Homo sapiens Kinesin-like protein KIF26A (KIF26A)

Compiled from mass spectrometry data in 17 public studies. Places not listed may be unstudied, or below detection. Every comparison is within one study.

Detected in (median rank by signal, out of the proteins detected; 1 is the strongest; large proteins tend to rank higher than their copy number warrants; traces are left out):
• D283 Med cells | no. 2700 of 9600 (1 study)
• NCI-H660 cells | no. 4200 of 9500 (1 study)
• NB1 cells | no. 4100 of 8300 (2 studies, 1600 to 6600)
• SH-SY5Y cells | no. 4000 of 7500 (3 studies, 3200 to 4500)
• Merkel cell carcinoma xenograft tumor (Homo sapiens with Mus musculus) | no. 5300 of 11000 (1 study)
• KCNR cells | no. 4900 of 8700 (1 study)
• induced neurons | no. 4900 of 7600 (1 study)

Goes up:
• day 7 of neuronal induction vs undifferentiated iPSCs — human iPSC-derived cells carrying doxycycline-inducible NGN2, cultured feeder-free — 4× (n=3)
• day 14 of neuronal induction vs undifferentiated iPSCs — human iPSC-derived cells carrying doxycycline-inducible NGN2, cultured feeder-free — 2.5× (n=3)
• day 7 of neuronal differentiation vs undifferentiated iPSCs — human KOLF2.1J iPSCs differentiated into neurons in culture — 3.4× (n=5)
• day 10 of neuronal differentiation vs undifferentiated iPSCs — human KOLF2.1J iPSCs differentiated into neurons in culture — 5.8× (n=5)
• day 14 of neuronal differentiation vs undifferentiated iPSCs — human KOLF2.1J iPSCs differentiated into neurons in culture — 5.9× (n=5)
• day 21 of neuronal differentiation vs undifferentiated iPSCs — human KOLF2.1J iPSCs differentiated into neurons in culture — 4.2× (n=5)
• day 28 of neuronal differentiation vs undifferentiated iPSCs — human KOLF2.1J iPSCs differentiated into neurons in culture — 3.5× (n=5)
• differentiated vs undifferentiated, wild type — human SH-SY5Y neuroblastoma cells — 2.3× (n=3)

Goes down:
• compound T (48 h) vs DMSO — human NCI-H660 cells — 1.8× (n=3)
• 3% FBS vs 10% FBS, both with retinoic acid for 6 days — human SH-SY5Y neuroblastoma cells — quantified only in high RA d6 (n=3)
• SW620 vs SW480 cells — human SW620 colorectal adenocarcinoma cells vs human SW480 colorectal adenocarcinoma cells — 3.3× (n=3)

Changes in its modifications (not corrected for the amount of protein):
• S1231 phosphorylation (Q9ULI4): vvDD-IL2 vaccinia virus infection vs mock — human PANC-1 pancreatic carcinoma cells — 1.7× lower (n=4)
• S1262 phosphorylation (Q9ULI4): copanlisib plus subasumstat (24 h) vs vehicle control (24 h) — human pancreatic ductal adenocarcinoma cells — 1.8× lower (n=3)
• S1262 phosphorylation (Q9ULI4): MRTX1257 (24 h) vs DMSO — human SW837 colorectal cancer cells — 1.3× higher (n=4)
• S1726 phosphorylation (Q9ULI4): 10% serum (10 min) vs untreated — human BT-474 cells — 2.7× lower (n=4)
• S31 phosphorylation (Q9ULI4): 10% serum (10 min) vs untreated — human MIA PaCa-2 cells — 3.2× lower (n=4)